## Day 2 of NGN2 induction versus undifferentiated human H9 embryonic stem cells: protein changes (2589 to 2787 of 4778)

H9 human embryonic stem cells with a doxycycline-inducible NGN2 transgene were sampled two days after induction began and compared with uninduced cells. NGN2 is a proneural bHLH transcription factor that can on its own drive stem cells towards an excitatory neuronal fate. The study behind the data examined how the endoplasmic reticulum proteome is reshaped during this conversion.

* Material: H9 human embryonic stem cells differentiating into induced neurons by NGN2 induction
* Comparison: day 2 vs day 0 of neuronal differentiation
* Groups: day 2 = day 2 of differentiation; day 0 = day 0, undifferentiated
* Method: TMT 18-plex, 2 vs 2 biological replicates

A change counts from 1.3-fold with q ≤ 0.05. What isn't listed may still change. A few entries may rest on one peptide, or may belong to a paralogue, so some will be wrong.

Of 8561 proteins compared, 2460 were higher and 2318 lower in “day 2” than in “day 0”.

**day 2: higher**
gene_name	protein	fold_change	replicates_agreeing	q
ACSL1	Long-chain-fatty-acid--CoA ligase 1	1.7x	2/2	5e-06
CDK5RAP3	CDK5 regulatory subunit-associated protein 3	1.7x	2/2	6e-06
NKTR	NK-tumor recognition protein	1.7x	2/2	0.0001
ATP8A1	Phospholipid-transporting ATPase IA	1.7x	2/2	1e-05
EGLN1	Egl nine homolog 1	1.7x	2/2	2e-05
UBE2E3	Ubiquitin-conjugating enzyme E2 E3	1.7x	2/2	1e-05
POLH	DNA polymerase eta	1.7x	2/2	0.004
MIER2	Mesoderm induction early response protein 2	1.7x	2/2	0.0002
SDK1	Protein sidekick-1	1.7x	2/2	2e-05
EVI5L	EVI5-like protein	1.7x	2/2	2e-05
TRAK2	Trafficking kinesin-binding protein 2	1.7x	2/2	9e-05
STAM	Signal transducing adapter molecule 1	1.7x	2/2	5e-06
FBXL3	F-box/LRR-repeat protein 3	1.7x	2/2	4e-05
ITGA4	Integrin alpha-4	1.7x	2/2	5e-05
LGALS1	Galectin-1	1.7x	2/2	0.0001
CHST12	Carbohydrate sulfotransferase 12	1.7x	2/2	3e-05
NR2C2	Nuclear receptor subfamily 2 group C member 2	1.7x	2/2	1e-05
RNPEP	Aminopeptidase B	1.7x	2/2	5e-06
FMNL2	Formin-like protein 2	1.7x	2/2	5e-06
LTA4H	Leukotriene A-4 hydrolase	1.7x	2/2	5e-06
HELZ2	3'-5' exoribonuclease HELZ2	1.7x	2/2	5e-06
MIF	Macrophage migration inhibitory factor	1.7x	2/2	1e-05
LANCL2	LanC-like protein 2	1.7x	2/2	0.0001
CORO7	Coronin-7	1.7x	2/2	5e-06
TTC3	E3 ubiquitin-protein ligase TTC3	1.7x	2/2	4e-05
GABPB2	GA-binding protein subunit beta-2	1.7x	2/2	0.0006
MROH1	Maestro heat-like repeat-containing protein family member 1	1.7x	2/2	2e-05
RANBP9	Ran-binding protein 9	1.7x	2/2	9e-06
LYRM1	LYR motif-containing protein 1	1.7x	2/2	2e-05
SURF4	Surfeit locus protein 4	1.7x	2/2	0.0001
ARPP19	cAMP-regulated phosphoprotein 19	1.7x	2/2	0.0003
DRAP1	Dr1-associated corepressor	1.7x	2/2	6e-05
AKAP5	A-kinase anchor protein 5	1.7x	2/2	0.003
HEMK2	Methyltransferase HEMK2	1.7x	2/2	6e-06
ULK2	Serine/threonine-protein kinase ULK2	1.7x	2/2	0.001
DOP1B	Protein DOP1B	1.7x	2/2	1e-05
PFKFB3	6-phosphofructo-2-kinase/fructose-2,6-bisphosphatase 3	1.7x	2/2	2e-05
MYO1D	Unconventional myosin-Id	1.7x	2/2	6e-06
ABHD14A-ACY1	ABHD14A-ACY1 readthrough, N-acyl-L-amino-acid amidohydrolase	1.7x	2/2	3e-05
TACC1	Transforming acidic coiled-coil-containing protein 1	1.7x	2/2	6e-06
PCLAF	PCNA-associated factor	1.7x	2/2	0.0002
UBE2G2	Ubiquitin-conjugating enzyme E2 G2	1.7x	2/2	0.0001
ARMH3	Armadillo-like helical domain-containing protein 3	1.7x	2/2	1e-05
RAD51C	DNA repair protein RAD51 homolog 3	1.7x	2/2	6e-06
BAG1	BAG family molecular chaperone regulator 1	1.7x	2/2	6e-05
UBL5	Ubiquitin-like protein 5	1.7x	2/2	0.006
CORO2A	Coronin-2A	1.7x	2/2	7e-05
OXSM	3-oxoacyl-[acyl-carrier-protein] synthase, mitochondrial	1.7x	2/2	3e-05
ZNF407	Zinc finger protein 407	1.7x	2/2	4e-05
PDE6D	Retinal rod rhodopsin-sensitive cGMP 3',5'-cyclic phosphodiesterase subunit delta	1.7x	2/2	2e-05
FGD3	FYVE, RhoGEF and PH domain-containing protein 3	1.7x	2/2	0.0002
KSR1	Kinase suppressor of Ras 1	1.7x	2/2	6e-06
GKAP1	G kinase-anchoring protein 1	1.7x	2/2	4e-05
GOPC	Golgi-associated PDZ and coiled-coil motif-containing protein	1.7x	2/2	6e-06
TUBB4A	Tubulin beta-4A chain	1.7x	2/2	0.0001
LRCH4	Leucine-rich repeat and calponin homology domain-containing protein 4	1.7x	2/2	3e-05
ABCF3	ATP-binding cassette sub-family F member 3	1.7x	2/2	0.0007
DLAT	Dihydrolipoyllysine-residue acetyltransferase component of pyruvate dehydrogenase complex, mitochondrial	1.7x	2/2	1e-05
OGDH	2-oxoglutarate dehydrogenase complex component E1	1.7x	2/2	6e-06
SEC61A1	Protein transport protein Sec61 subunit alpha isoform 1	1.7x	2/2	6e-06
HTRA2	Serine protease HTRA2, mitochondrial	1.7x	2/2	9e-06
UACA	Uveal autoantigen with coiled-coil domains and ankyrin repeats	1.7x	2/2	6e-06
SBF1	Myotubularin-related protein 5	1.7x	2/2	6e-06
CIAO1	Probable cytosolic iron-sulfur protein assembly protein CIAO1	1.7x	2/2	0.003
NECAP1	Adaptin ear-binding coat-associated protein 1	1.7x	2/2	0.0006
RAC1	Ras-related C3 botulinum toxin substrate 1	1.7x	2/2	3e-05
TBPL1	TATA box-binding protein-like 1	1.7x	2/2	1e-05
RUSF1	RUS family member 1	1.7x	2/2	9e-05
DDOST	Dolichyl-diphosphooligosaccharide--protein glycosyltransferase 48 kDa subunit	1.7x	2/2	6e-05
ATP5F1E	ATP synthase F(1) complex subunit epsilon, mitochondrial	1.7x	2/2	0.003
MTHFR	Methylenetetrahydrofolate reductase (NADPH)	1.7x	2/2	6e-06
PRMT6	Protein arginine N-methyltransferase 6	1.7x	2/2	3e-05
LAMTOR5	Ragulator complex protein LAMTOR5	1.7x	2/2	0.003
PHF20L1	PHD finger protein 20-like protein 1	1.7x	2/2	0.02
ARHGAP32	Rho GTPase-activating protein 32	1.7x	2/2	1e-05
NUDT14	Uridine diphosphate glucose pyrophosphatase NUDT14	1.7x	2/2	0.0002
WFS1	Wolframin	1.7x	2/2	6e-06
LIMS1	LIM and senescent cell antigen-like-containing domain protein 1	1.7x	2/2	9e-05
CASK	Peripheral plasma membrane protein CASK	1.7x	2/2	6e-06
WWC3	Protein WWC3	1.7x	2/2	9e-06
TMX4	Thioredoxin-related transmembrane protein 4	1.7x	2/2	7e-06
SSH1	Protein phosphatase Slingshot homolog 1	1.7x	2/2	9e-05
RAVER2	Ribonucleoprotein PTB-binding 2	1.7x	2/2	8e-05
SUCLG1	Succinate--CoA ligase [ADP/GDP-forming] subunit alpha, mitochondrial	1.7x	2/2	7e-06
CASTOR1	Cytosolic arginine sensor for mTORC1 subunit 1	1.7x	2/2	0.0005
MRPL30	Large ribosomal subunit protein uL30m	1.7x	2/2	0.003
ACTR10	Actin-related protein 10	1.7x	2/2	0.0001
GLA	Alpha-galactosidase A	1.7x	2/2	2e-05
ROBO2	Roundabout homolog 2	1.7x	2/2	5e-05
BBS2	BBSome complex member BBS2	1.7x	2/2	6e-05
ZBTB41	Zinc finger and BTB domain-containing protein 41	1.7x	2/2	0.0005
NEUROD4	Neurogenic differentiation factor 4	1.7x	2/2	0.002
RMND1	Required for meiotic nuclear division protein 1 homolog	1.7x	2/2	7e-06
EXTL2	Exostosin-like 2	1.7x	2/2	6e-05
TMEM179	Transmembrane protein 179	1.7x	2/2	0.002
ALAD	Delta-aminolevulinic acid dehydratase	1.7x	2/2	4e-05
DCAF5	DDB1- and CUL4-associated factor 5	1.7x	2/2	0.001
HPS1	BLOC-3 complex member HPS1	1.7x	2/2	0.001
HOMEZ	Homeobox and leucine zipper protein Homez	1.7x	2/2	0.004
GBE1	1,4-alpha-glucan-branching enzyme	1.7x	2/2	7e-06

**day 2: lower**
symbol	protein_name	fold_change	replicates_agreeing	q
GNL2	Nucleolar GTP-binding protein 2	1.6x	2/2	1e-05
PSMG4	Proteasome assembly chaperone 4	1.6x	2/2	5e-05
ALG1	Chitobiosyldiphosphodolichol beta-mannosyltransferase	1.6x	2/2	4e-05
ZNF397	Zinc finger protein 397	1.6x	2/2	0.002
SOX12	Transcription factor SOX-12	1.6x	2/2	8e-05
MGST1	Microsomal glutathione S-transferase 1	1.6x	2/2	6e-05
RPL3	Large ribosomal subunit protein uL3	1.6x	2/2	1e-05
PTBP2	Polypyrimidine tract-binding protein 2	1.6x	2/2	1e-05
CHAF1B	Chromatin assembly factor 1 subunit B	1.6x	2/2	1e-05
ABHD17C	Alpha/beta hydrolase domain-containing protein 17C	1.6x	2/2	0.002
TBC1D4	TBC1 domain family member 4	1.6x	2/2	1e-05
GEMIN7	Gem-associated protein 7	1.6x	2/2	0.0003
PRRG1	Transmembrane gamma-carboxyglutamic acid protein 1	1.6x	2/2	0.0005
HMCN1	Hemicentin-1	1.6x	2/2	0.002
TBC1D17	TBC1 domain family member 17	1.6x	2/2	0.0002
SMARCA5	SWI/SNF-related matrix-associated actin-dependent regulator of chromatin subfamily A member 5	1.6x	2/2	1e-05
CBS	Cystathionine beta-synthase	1.6x	2/2	1e-05
GPI	Glucose-6-phosphate isomerase	1.6x	2/2	1e-05
BGN	Biglycan	1.6x	2/2	0.008
CCAR2	Cell cycle and apoptosis regulator protein 2	1.6x	2/2	1e-05
TARS1	Threonine--tRNA ligase 1, cytoplasmic	1.6x	2/2	1e-05
STX10	Syntaxin-10	1.6x	2/2	9e-05
CMIP	C-Maf-inducing protein	1.6x	2/2	2e-05
UBE3D	E3 ubiquitin-protein ligase E3D	1.6x	2/2	8e-05
STEAP2	Metalloreductase STEAP2	1.6x	2/2	0.001
MUTYH	Adenine DNA glycosylase	1.6x	2/2	0.0002
NIPBL	Nipped-B-like protein	1.6x	2/2	1e-05
POGZ	Pogo transposable element with ZNF domain	1.6x	2/2	1e-05
AK6	Adenylate kinase isoenzyme 6	1.6x	2/2	1e-05
GON4L	GON-4-like protein	1.6x	2/2	1e-05
MED15	Mediator of RNA polymerase II transcription subunit 15	1.6x	2/2	4e-05
PDCD2	Programmed cell death protein 2	1.6x	2/2	0.0001
ZNF593	Zinc finger protein 593	1.6x	2/2	7e-05
USP25	Ubiquitin carboxyl-terminal hydrolase 25	1.6x	2/2	6e-05
TAX1BP3	Tax1-binding protein 3	1.6x	2/2	0.0001
RPL19	Large ribosomal subunit protein eL19	1.6x	2/2	1e-05
AKAP8	A-kinase anchor protein 8	1.6x	2/2	2e-05
RRBP1	Ribosome-binding protein 1	1.6x	2/2	1e-05
PDSS1	All trans-polyprenyl-diphosphate synthase PDSS1	1.6x	2/2	0.0003
PAPSS1	Bifunctional 3'-phosphoadenosine 5'-phosphosulfate synthase 1	1.6x	2/2	9e-05
RNF25	E3 ubiquitin-protein ligase RNF25	1.6x	2/2	1e-05
GTF2I	General transcription factor II-I	1.6x	2/2	1e-05
AURKAIP1	Small ribosomal subunit protein mS38	1.6x	2/2	8e-05
ERGIC3	Endoplasmic reticulum-Golgi intermediate compartment protein 3	1.6x	2/2	1e-05
XPO5	Exportin-5	1.6x	2/2	1e-05
SERPING1	Plasma protease C1 inhibitor	1.6x	2/2	9e-05
RPL23A	Large ribosomal subunit protein uL23	1.6x	2/2	1e-05
STK24	Serine/threonine-protein kinase 24	1.6x	2/2	2e-05
PLEC	Plectin	1.6x	2/2	1e-05
TAF7	Transcription initiation factor TFIID subunit 7	1.6x	2/2	7e-05
STK25	Serine/threonine-protein kinase 25	1.6x	2/2	1e-05
TPD52L2	Tumor protein D54	1.6x	2/2	1e-05
SELENOF	Selenoprotein F	1.6x	2/2	3e-05
RER1	Protein RER1	1.6x	2/2	0.0002
AXIN1	Axin-1	1.6x	2/2	0.0001
GABRA3	Gamma-aminobutyric acid receptor subunit alpha-3	1.6x	2/2	0.001
RPS19	Small ribosomal subunit protein eS19	1.6x	2/2	5e-05
TENT2	Poly(A) RNA polymerase GLD2	1.6x	2/2	0.0003
CBY1	Protein chibby homolog 1	1.6x	2/2	0.0002
BRPF3	Bromodomain and PHD finger-containing protein 3	1.6x	2/2	0.0003
TRIP12	E3 ubiquitin-protein ligase TRIP12	1.6x	2/2	1e-05
CENPE	Centromere-associated protein E	1.6x	2/2	1e-05
HDAC3	Histone deacetylase 3	1.6x	2/2	1e-05
ZSWIM3	Zinc finger SWIM domain-containing protein 3	1.6x	2/2	0.004
PHF14	PHD finger protein 14	1.6x	2/2	2e-05
DONSON	Protein downstream neighbor of Son	1.6x	2/2	0.003
PRMT5	Protein arginine N-methyltransferase 5	1.6x	2/2	2e-05
ACTG1	Isoform of P63261, Actin, cytoplasmic 2	1.6x	2/2	0.03
DDX56	Probable ATP-dependent RNA helicase DDX56	1.6x	2/2	7e-05
ZDHHC7	Palmitoyltransferase ZDHHC7	1.6x	2/2	7e-05
TOP3B	DNA topoisomerase 3-beta-1	1.6x	2/2	1e-05
PTBP1	Polypyrimidine tract-binding protein 1	1.6x	2/2	1e-05
EEF1D	Elongation factor 1-delta	1.6x	2/2	1e-05
PSMB9	Proteasome subunit beta type-9	1.6x	2/2	0.003
UBR5	E3 ubiquitin-protein ligase UBR5	1.6x	2/2	1e-05
ECD	Protein ecdysoneless homolog	1.6x	2/2	5e-05
MYO1E	Unconventional myosin-Ie	1.6x	2/2	1e-05
BOD1	Biorientation of chromosomes in cell division protein 1	1.6x	2/2	0.0004
MAGI1	Membrane-associated guanylate kinase, WW and PDZ domain-containing protein 1	1.6x	2/2	1e-05
UBR4	E3 ubiquitin-protein ligase UBR4	1.6x	2/2	1e-05
EBNA1BP2	Probable rRNA-processing protein EBP2	1.6x	2/2	6e-05
FDFT1	Squalene synthase	1.6x	2/2	1e-05
FOXN3	Forkhead box protein N3	1.6x	2/2	0.0001
MIX23	Protein MIX23	1.6x	2/2	1e-05
BRAP	BRCA1-associated protein	1.6x	2/2	2e-05
HTRA1	Serine protease HTRA1	1.6x	2/2	0.0001
DPH2	2-(3-amino-3-carboxypropyl)histidine synthase subunit 2	1.6x	2/2	2e-05
ZNF8	Zinc finger protein 8	1.6x	2/2	1e-05
TMEM87A	Transmembrane protein 87A	1.6x	2/2	1e-05
RPL11	Large ribosomal subunit protein uL5	1.6x	2/2	2e-05
IFRD1	Interferon-related developmental regulator 1	1.6x	2/2	0.002
MED22	Mediator of RNA polymerase II transcription subunit 22	1.6x	2/2	0.003
PTPN14	Tyrosine-protein phosphatase non-receptor type 14	1.6x	2/2	0.0001
RPGRIP1L	Protein fantom	1.6x	2/2	3e-05
DNAAF5	Dynein axonemal assembly factor 5	1.6x	2/2	7e-05
SAFB	Scaffold attachment factor B1	1.6x	2/2	1e-05
AKAP17A	A-kinase anchor protein 17A	1.6x	2/2	6e-05
NDUFA7	NADH dehydrogenase [ubiquinone] 1 alpha subcomplex subunit 7	1.6x	2/2	0.003
PICK1	PRKCA-binding protein	1.6x	2/2	0.0001